# SLC11A2 Solute carrier family 11 member 2, Sus scrofa

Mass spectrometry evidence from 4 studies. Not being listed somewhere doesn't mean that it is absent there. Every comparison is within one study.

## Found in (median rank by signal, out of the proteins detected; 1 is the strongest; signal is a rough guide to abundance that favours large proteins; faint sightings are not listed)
pancreas; no. 3800 of 6500 (2 studies, 2900 to 4600)
liver; no. 3600 of 5600 (1 study)
pancreatic ductal organoids; no. 5600 of 8300 (1 study)